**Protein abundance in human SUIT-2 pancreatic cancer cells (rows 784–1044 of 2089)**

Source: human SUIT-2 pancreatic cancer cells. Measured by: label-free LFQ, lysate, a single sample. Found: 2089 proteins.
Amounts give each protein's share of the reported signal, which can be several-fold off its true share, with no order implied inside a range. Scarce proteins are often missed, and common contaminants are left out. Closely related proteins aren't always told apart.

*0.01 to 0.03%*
- ABCF1
- ACACA/ACACB
- AIMP1
- AKR1B1
- ALDH9A1
- APEH
- API5
- ARF5
- ARHGAP1
- ARHGAP18
- ARPC2
- ARPC3
- ARPC5
- ATP1B3
- ATP5F1C
- ATP6V1A
- BCLAF1
- BID
- BZW2
- CALD1/PPFIA2/PPFIA1
- CAPN1
- CAPZA2
- CBX5
- CCAR2
- CCDC6
- CHCHD3
- CHMP4B/CHMP4BP1
- CLTB
- CNBP
- CNDP2
- CNN3
- CNPY2
- COPE
- COPZ1
- CPSF6
- CTBP1
- CTSB
- CUTA
- CYB5B
- CYRIB/CYRIA
- DBN1
- DBNL
- DCTN1
- DDAH2
- DDOST
- DDT/DDTL
- DDX18
- DDX23
- DDX6
- DFFA
- DKC1
- DKK1/DKK2
- DNAJA1
- DNAJA2
- DNAJB1
- EBNA1BP2
- EDF1
- EGFR/ERBB2
- EIF1
- EIF2A
- EIF3K
- EIF3M
- EIF4E/EIF4E1B
- ERO1A/ERO1B
- ERP44
- EWSR1
- FAM136A
- FLII
- FTSJ3
- GGCT
- GLOD4
- GNAS
- GSR
- GSTM3
- GTF2I
- H2AZ2/H2AZ1
- HADH
- HDAC1
- HEBP1
- HTRA1
- IDE
- IDH3A
- IPO4
- ITGAV
- JPT1
- KPNA6/KPNA5
- LCP1
- LONP1
- LRRC47
- MACROH2A1
- MAGOHB
- MANF
- MAP2K1
- MARCKS
- MAT2B
- MCCC2
- MCM5
- ME1
- METAP1
- MSH2
- MT-CO2
- MTHFD1L
- MTHFD2
- NANS
- NDUFA5
- NDUFS1
- NHERF1
- NIT2
- NME1
- NOP2
- NOP58
- NSF
- NUDT5
- NUP155
- OXCT1/OXCT2
- PABPN1/BCL2L2/PABPN1L
- PAFAH1B2
- PCMT1
- PDAP1
- PDCD5
- PDHA1/PDHA2
- PDLIM1
- PFDN2
- PFDN6
- PGAM5
- PPP1R12A/PPP1R12B
- PROCR
- PSMD12
- PSMD5
- PSMD8
- PSME3
- RAB10
- RAB5C
- RANBP2/RGPD3/RGPD4/…
- RBBP7
- RBM39/RBM23
- RCC2
- RHOC
- RPN2
- RPS15
- RRS1
- RTN4
- RTRAF
- S100A16
- SAE1
- SAMHD1
- SBDS
- SDCBP
- SDHB
- SEC13
- SEC23A
- SLC4A7
- SMC1A
- SNX3
- SORD
- SRP14
- SRP72
- SRRM2
- SRRT
- SRSF9
- STAU1
- STK24
- SUMO1/SUMO1P1
- TBCB
- TOMM34
- TOMM70
- TOP1/TOP1MT
- TPD52
- TPM1
- UBE2I
- UBE2M
- UPF1
- VNN1
- WASHC4
- XRN2
- YBX3

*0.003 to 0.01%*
- ACIN1
- ACP1
- ADI1
- ADRM1
- ADSL
- AIMP2
- ALDH2
- ARRB1
- ATP6V1B2/ATP6V1B1
- BAG2
- CLIC4
- COPS4
- COX7A2
- CSNK2A1/CSNK2A3
- CYC1
- DAZAP1
- DDX19A/DDX19B/DDX25
- DDX39A
- DNAJC7
- DNAJC8
- DNM2/DNM3
- DYNLRB1/DYNLRB2
- ECH1
- ESYT1
- FAM120A/FAM120A2P
- FARSA
- FUBP3
- GDI1
- GRHPR
- GRSF1
- HNRNPH2
- HNRNPUL1
- IPO9
- JPT2
- LIMA1
- LMAN2
- LSM7
- MYL1/MYL3
- MYO1B/MYO1A
- NAT10
- NEDD8
- NMT1
- NPM3
- NUP205
- OGDH/OGDHL
- OPA1
- PACSIN2
- PAFAH1B1
- PAPSS2
- PCK2/PCK1
- PHF5A
- PMPCA
- PPME1
- PPP2R2A/PPP2R2B/PPP2R2C
- PSPC1
- PTMS
- RAB1B/RAB1C
- RPL38
- RSU1
- SCP2
- SEC31A
- SGTA
- SLC25A24
- SNRPC
- SPAG9
- TFAM
- THBS1
- THOP1
- TMOD3/TMOD2
- TOMM22
- TOMM40
- TP53
- TUBA1A/TUBA3D/TUBA3C/…
- TXNDC12
- TXNL1
- UBA2
- UBQLN1
- UBR4
- UCHL3
- UQCRB
- UQCRFS1/UQCRFS1P1
- USP7
- VPS26A
- VPS29
- XPNPEP1